# Programmed cell death protein 10 (EGM_10919), Macaca fascicularis

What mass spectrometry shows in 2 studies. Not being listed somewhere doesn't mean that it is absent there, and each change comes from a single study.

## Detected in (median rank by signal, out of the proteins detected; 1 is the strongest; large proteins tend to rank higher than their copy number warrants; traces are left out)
- liver: rank 2200 of 4300 (1 study)
- spinal cord: rank 2900 of 5200 (1 study)
- cerebral cortex: rank 3200 of 5300 (1 study)